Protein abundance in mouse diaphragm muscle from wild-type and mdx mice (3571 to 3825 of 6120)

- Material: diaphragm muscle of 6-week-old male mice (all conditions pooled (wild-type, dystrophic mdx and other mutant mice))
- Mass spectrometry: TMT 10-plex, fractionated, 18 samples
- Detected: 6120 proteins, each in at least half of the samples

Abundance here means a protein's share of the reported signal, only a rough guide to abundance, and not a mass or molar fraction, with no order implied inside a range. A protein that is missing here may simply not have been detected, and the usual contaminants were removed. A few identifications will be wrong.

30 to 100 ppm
- Abcb11, Bile salt export pump
- Abcb6, ATP-binding cassette sub-family B member 6
- Abhd10, Palmitoyl-protein thioesterase ABHD10, mitochondrial
- Abhd14b, Putative protein-lysine deacylase ABHD14B
- Acbd5, Acyl-CoA-binding domain-containing protein 5
- Adgrf5, Adhesion G protein-coupled receptor F5
- Agpat1, 1-acyl-sn-glycerol-3-phosphate acyltransferase alpha
- Agpat5, 1-acyl-sn-glycerol-3-phosphate acyltransferase epsilon
- Alg1, Chitobiosyldiphosphodolichol beta-mannosyltransferase
- Alkbh5, RNA demethylase ALKBH5
- Anapc1, Anaphase-promoting complex subunit 1
- Ap4b1, AP-4 complex subunit beta-1
- Apoa2, Apolipoprotein A-II
- Arid1b, AT-rich interactive domain-containing protein 1B
- Art1, GPI-linked NAD(P)(+)--arginine ADP-ribosyltransferase 1
- Atp1b2, Sodium/potassium-transporting ATPase subunit beta-2
- Bsdc1, BSD domain-containing protein 1
- C2, Complement C2
- Caskin2, Caskin-2
- Ccbe1, Collagen and calcium-binding EGF domain-containing protein 1
- Cdc26, Anaphase-promoting complex subunit CDC26
- Cetn3, Centrin-3
- Cfap43, Cilia- and flagella-associated protein 43
- Clcn7, H(+)/Cl(-) exchange transporter 7
- Cmc4, Cx9C motif-containing protein 4
- Cnn1, Calponin-1
- Cnot2, CCR4-NOT transcription complex subunit 2
- Cops7b, COP9 signalosome complex subunit 7b
- Csad, Cysteine sulfinic acid decarboxylase
- Csnk1g3/Csnk1g2, Casein kinase I isoform gamma-3
- Ctbp2, C-terminal-binding protein 2
- Ctcf, Transcriptional repressor CTCF
- Cul7, Cullin-7
- Cutc, Copper homeostasis protein cutC homolog
- Dap, Death-associated protein 1
- Dhrs7b, Dehydrogenase/reductase SDR family member 7B
- Dis3, Exosome complex exonuclease RRP44
- Dmac1, Distal membrane-arm assembly complex protein 1
- Dnmt1, DNA (cytosine-5)-methyltransferase 1
- Dock6, Dedicator of cytokinesis protein 6
- Dtx3l, E3 ubiquitin-protein ligase DTX3L
- Dusp23, Dual specificity protein phosphatase 23
- Dynll2, Dynein light chain 2, cytoplasmic
- Edc3, Enhancer of mRNA-decapping protein 3
- Efemp2, EGF-containing fibulin-like extracellular matrix protein 2
- Emilin1, EMILIN-1
- F12, Coagulation factor XII
- Fdx2, Ferredoxin-2, mitochondrial
- Fn3krp, Ketosamine-3-kinase
- Fnbp1l, Formin-binding protein 1-like
- Fsd1l, FSD1-like protein
- Ftsj3, pre-rRNA 2'-O-ribose RNA methyltransferase FTSJ3
- Gabpa, GA-binding protein alpha chain
- Galm, Galactose mutarotase
- Gatad2b, Transcriptional repressor p66-beta
- Gemin5, Gem-associated protein 5
- Grsf1, G-rich sequence factor 1
- Gypc/Cntnap2, Glycophorin-C
- Hexa, Beta-hexosaminidase subunit alpha
- Hif1an, Hypoxia-inducible factor 1-alpha inhibitor
- Hk3, Hexokinase-3
- Hpf1, Histone PARylation factor 1
- Icam2, Intercellular adhesion molecule 2
- Ifi205a, Interferon-activable protein 205-A
- Igkc, Immunoglobulin kappa constant
- Inpp5d, Phosphatidylinositol 3,4,5-trisphosphate 5-phosphatase 1
- Irs1, Insulin receptor substrate 1
- Ist1, IST1 homolog
- Larp4b, La-related protein 4B
- Lipa, Lysosomal acid lipase/cholesteryl ester hydrolase
- Lpcat3, Lysophospholipid acyltransferase 5
- Lrrc8a, Volume-regulated anion channel subunit LRRC8A
- Lsm14b, Protein LSM14 homolog B
- Ly6c1/Ly6c2, Lymphocyte antigen 6C1
- Mapk9, Mitogen-activated protein kinase 9
- Marchf5, E3 ubiquitin-protein ligase MARCHF5
- Mcrip1, Mapk-regulated corepressor-interacting protein 1
- Micu3, Calcium uptake protein 3, mitochondrial
- Mlf2, Myeloid leukemia factor 2
- Mrpl57, Large ribosomal subunit protein mL63
- Mrps16, Small ribosomal subunit protein bS16m
- Mrps24, Small ribosomal subunit protein uS3m
- Mrs2, Magnesium transporter MRS2 homolog, mitochondrial
- mt-Nd2, NADH-ubiquinone oxidoreductase chain 2
- Mtmr6, Phosphatidylinositol-3,5-bisphosphate 3-phosphatase MTMR6
- Mustn1, Musculoskeletal embryonic nuclear protein 1
- Mxra8, Matrix remodeling-associated protein 8
- Ncf1, Neutrophil cytosol factor 1
- Nckap1l, Nck-associated protein 1-like
- Nedd4l, E3 ubiquitin-protein ligase NEDD4-like
- Nek7, Serine/threonine-protein kinase Nek7
- Nfatc1, Nuclear factor of activated T-cells, cytoplasmic 1
- Oas1a, 2'-5'-oligoadenylate synthase 1A
- Oxld1, Oxidoreductase-like domain-containing protein 1
- Paip1, Polyadenylate-binding protein-interacting protein 1
- Pdpk1, 3-phosphoinositide-dependent protein kinase 1
- Pex3, Peroxisomal biogenesis factor 3
- Phax, Phosphorylated adapter RNA export protein
- Pip4p2, Type 2 phosphatidylinositol 4,5-bisphosphate 4-phosphatase
- Pip5k1c, Phosphatidylinositol 4-phosphate 5-kinase type-1 gamma
- Pklr, Pyruvate kinase PKLR
- Plekha2, Pleckstrin homology domain-containing family A member 2
- Polr2e, DNA-directed RNA polymerases I, II, and III subunit RPABC1
- Ppie, Peptidyl-prolyl cis-trans isomerase E
- Ppih, Peptidyl-prolyl cis-trans isomerase H
- Ppp1r10, Serine/threonine-protein phosphatase 1 regulatory subunit 10
- Prcp, Lysosomal Pro-X carboxypeptidase
- Prkar2b, cAMP-dependent protein kinase type II-beta regulatory subunit
- Prkcd, Protein kinase C delta type
- Prorsd1, Prolyl-tRNA synthetase associated domain-containing protein 1
- Prr33, Proline-rich protein 33
- Psmg2, Proteasome assembly chaperone 2
- Ptges3l, Putative protein PTGES3L
- Rab13, Ras-related protein Rab-13
- Reep1, Receptor expression-enhancing protein 1
- Rgs10, Regulator of G-protein signaling 10
- Rheb, GTP-binding protein Rheb
- Rhoc, Rho-related GTP-binding protein RhoC
- Riox2, Ribosomal oxygenase 2
- Romo1, Reactive oxygen species modulator 1
- Rps15, Small ribosomal subunit protein uS19
- Sardh, Sarcosine dehydrogenase, mitochondrial
- Sash1, SAM and SH3 domain-containing protein 1
- Scamp1, Secretory carrier-associated membrane protein 1
- Scamp2, Secretory carrier-associated membrane protein 2
- Sco1, Protein SCO1 homolog, mitochondrial
- Sdhaf2, Succinate dehydrogenase assembly factor 2, mitochondrial
- Sdhc, Succinate dehydrogenase cytochrome b560 subunit, mitochondrial
- Sdhd, Succinate dehydrogenase [ubiquinone] cytochrome b small subunit, mitochondrial
- Sec11a, Signal peptidase complex catalytic subunit SEC11A
- Sephs1, Selenide, water dikinase 1
- Shc1, SHC-transforming protein 1
- Slc29a1, Equilibrative nucleoside transporter 1
- Slc4a7, Sodium bicarbonate cotransporter 3
- Slc8a3, Sodium/calcium exchanger 3
- Smap, Small acidic protein
- Smpdl3b, Acid sphingomyelinase-like phosphodiesterase 3b
- Snap47, Synaptosomal-associated protein 47
- Snrpg, Small nuclear ribonucleoprotein G
- Snx12, Sorting nexin-12
- Spcs1, Signal peptidase complex subunit 1
- Spcs3, Signal peptidase complex subunit 3
- Stk38l, Serine/threonine-protein kinase 38-like
- Stk39, STE20/SPS1-related proline-alanine-rich protein kinase
- Stx16, Syntaxin-16
- Sugp2, SURP and G-patch domain-containing protein 2
- Tacc1, Transforming acidic coiled-coil-containing protein 1
- Tapbp, Tapasin
- Tax1bp1, Tax1-binding protein 1 homolog
- Tm9sf4, Transmembrane 9 superfamily member 4
- Tmem126a, Transmembrane protein 126A
- Tnrc6b, Trinucleotide repeat-containing gene 6B protein
- Tradd, Tumor necrosis factor receptor type 1-associated DEATH domain protein
- Trappc12, Trafficking protein particle complex subunit 12
- Trappc2l, Trafficking protein particle complex subunit 2-like protein
- Tut7, Terminal uridylyltransferase 7
- Ube4b, Ubiquitin conjugation factor E4 B
- Unk, RING finger protein unkempt homolog
- Utp11, Probable U3 small nucleolar RNA-associated protein 11
- Vkorc1l1, Vitamin K epoxide reductase complex subunit 1-like protein 1
- Vps11, Vacuolar protein sorting-associated protein 11 homolog
- Vps37c, Vacuolar protein sorting-associated protein 37C
- Vrk1, Serine/threonine-protein kinase VRK1
- Vti1b, Vesicle transport through interaction with t-SNAREs homolog 1B
- Wdsub1, WD repeat, SAM and U-box domain-containing protein 1
- Ythdf1, YTH domain-containing family protein 1
- Zc3h4, Zinc finger CCCH domain-containing protein 4
- Zc3h6, Zinc finger CCCH domain-containing protein 6
- Zfand1, AN1-type zinc finger protein 1
- Zmat2, Zinc finger matrin-type protein 2
- Znf512, Zinc finger protein 512
- Znf598, E3 ubiquitin-protein ligase ZNF598
- Zranb2, Zinc finger Ran-binding domain-containing protein 2

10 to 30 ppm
- Acp2, Lysosomal acid phosphatase
- Alox5, Polyunsaturated fatty acid 5-lipoxygenase
- Ap4m1, AP-4 complex subunit mu-1
- Arhgap29, Rho GTPase-activating protein 29
- Arl2, ADP-ribosylation factor-like protein 2
- Atp5mj, ATP synthase F(0) complex subunit j, mitochondrial
- Atp6v1g1, V-type proton ATPase subunit G 1
- C1ra/C1rb, Complement C1r-A subcomponent
- Camp, Cathelicidin antimicrobial peptide
- Cd300lg, CMRF35-like molecule 9
- Cebpzos, Protein CEBPZOS
- Cilp2, Cartilage intermediate layer protein 2
- COA4, Cytochrome c oxidase assembly factor 4 homolog, mitochondrial
- Col4a1, Collagen alpha-1(IV) chain
- Crtap, Cartilage-associated protein
- Ctsh, Pro-cathepsin H
- Dcaf7, DDB1- and CUL4-associated factor 7
- Dnajc16, DnaJ homolog subfamily C member 16
- Dr1, Protein Dr1
- Dynlrb1, Dynein light chain roadblock-type 1
- Ece1, Endothelin-converting enzyme 1
- Eml4, Echinoderm microtubule-associated protein-like 4
- Fer, Tyrosine-protein kinase Fer
- Fkbp2, Peptidyl-prolyl cis-trans isomerase FKBP2
- Fnbp4, Formin-binding protein 4
- Gmfg, Glia maturation factor gamma
- Gnb4, Guanine nucleotide-binding protein subunit beta-4
- Golga1, Golgin subfamily A member 1
- Gpnmb, Transmembrane glycoprotein NMB
- Habp4, Intracellular hyaluronan-binding protein 4
- Kcmf1, E3 ubiquitin-protein ligase KCMF1
- Kdm2a, Lysine-specific demethylase 2A
- Kras, GTPase KRas
- Lims2, LIM and senescent cell antigen-like-containing domain protein 2
- Lmod1, Leiomodin-1
- Lonp2, Lon protease homolog 2, peroxisomal
- Lsm4, U6 snRNA-associated Sm-like protein LSm4
- Matn2, Matrilin-2
- Mcm4, DNA replication licensing factor MCM4
- Mcmbp, Mini-chromosome maintenance complex-binding protein
- Minpp1, Multiple inositol polyphosphate phosphatase 1
- Mob1a/Mob1b, MOB kinase activator 1A
- Myd88, Myeloid differentiation primary response protein MyD88
- Ncf2, Neutrophil cytosol factor 2
- Neu2, Sialidase-2
- Nmi, N-myc-interactor
- Nudt12, NAD-capped RNA hydrolase NUDT12
- Nvl, Nuclear valosin-containing protein-like
- Parl, Presenilin-associated rhomboid-like protein, mitochondrial
- Pdcl, Phosducin-like protein
- Pet100, Protein PET100 homolog, mitochondrial
- Phf6, PHD finger protein 6
- Pi4k2a, Phosphatidylinositol 4-kinase type 2-alpha
- Plcg2, 1-phosphatidylinositol 4,5-bisphosphate phosphodiesterase gamma-2
- Polr2h, DNA-directed RNA polymerases I, II, and III subunit RPABC3
- Ppp1cc, Serine/threonine-protein phosphatase PP1-gamma catalytic subunit
- Psme4, Proteasome activator complex subunit 4
- Ptk2, Focal adhesion kinase 1
- Rap2b, Ras-related protein Rap-2b
- Reps1, RalBP1-associated Eps domain-containing protein 1
- Riok3, Serine/threonine-protein kinase RIO3
- Rpa2, Replication protein A 32 kDa subunit
- S100a8, Protein S100-A8
- Safb2, Scaffold attachment factor B2
- Sco2, Protein SCO2 homolog, mitochondrial
- Selenot, Thioredoxin reductase-like selenoprotein T
- Slc1a5, Neutral amino acid transporter B(0)
- Sptlc1, Serine palmitoyltransferase 1
- Ssc5d, Soluble scavenger receptor cysteine-rich domain-containing protein SSC5D
- Stradb, STE20-related kinase adapter protein beta
- Supt6h, Transcription elongation factor SPT6
- Tbc1d17, TBC1 domain family member 17
- Tbk1, Serine/threonine-protein kinase TBK1
- TCAIM, T-cell activation inhibitor, mitochondrial
- Thnsl2, Threonine synthase-like 2
- Tmem30a, Cell cycle control protein 50A
- Tor1a, Torsin-1A
- Uqcc3, Ubiquinol-cytochrome-c reductase complex assembly factor 3
- Vars2, Valine--tRNA ligase, mitochondrial
- Vps25, Vacuolar protein-sorting-associated protein 25
- Wdr33, pre-mRNA 3' end processing protein WDR33
- Xpo4, Exportin-4